# Gm14325, Predicted gene 14325, Mus musculus [A2AW67]

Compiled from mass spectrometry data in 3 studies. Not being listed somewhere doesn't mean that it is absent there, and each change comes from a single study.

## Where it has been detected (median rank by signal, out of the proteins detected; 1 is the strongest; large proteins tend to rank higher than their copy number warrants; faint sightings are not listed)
- bone marrow monocytes  no. 2300 of 4100 (1 study)
- spinal cord stem cell cultures  no. 4400 of 7700 (1 study)
- hepatoma cells  no. 6000 of 8600 (1 study)